== C2 domain-containing protein (Tc00.1047053508265.100), Trypanosoma cruzi [Q4D770] ==

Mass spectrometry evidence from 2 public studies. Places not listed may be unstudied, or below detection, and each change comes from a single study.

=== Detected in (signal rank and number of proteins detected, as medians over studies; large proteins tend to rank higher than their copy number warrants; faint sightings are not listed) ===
* cultured cells [no. 200 of 1900 (1 study)]
* amastigotes [no. 340 of 4700 (1 study)]
* epimastigotes [no. 460 of 7500 (1 study)]
* cultured cells [no. 270 of 1900 (1 study)]
* trypomastigotes [no. 520 of 3400 (1 study)]